## akr1a1b (Aldo-keto reductase family 1 member A1-B) in Danio rerio [Q568L5]

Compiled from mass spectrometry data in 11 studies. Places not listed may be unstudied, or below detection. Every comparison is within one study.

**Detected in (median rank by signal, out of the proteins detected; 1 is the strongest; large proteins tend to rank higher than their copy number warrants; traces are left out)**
* sperm [no. 630 of 4700 (1 study)]
* embryo [no. 630 of 4600 (2 studies, 540 to 720)]
* PAC2 cells [no. 790 of 6400 (1 study)]
* liver [no. 770 of 5200 (1 study)]
* ventricle [no. 860 of 5000 (1 study)]
* gut [no. 280 of 480 (1 study)]
* atrium [no. 990 of 5300 (1 study)]
* endothelial cells [no. 760 of 2000 (1 study)]
* retina [no. 680 of 1300 (1 study)]
* larval trunk [no. 1900 of 5700 (1 study)]
* eye [no. 1600 of 2700 (1 study)]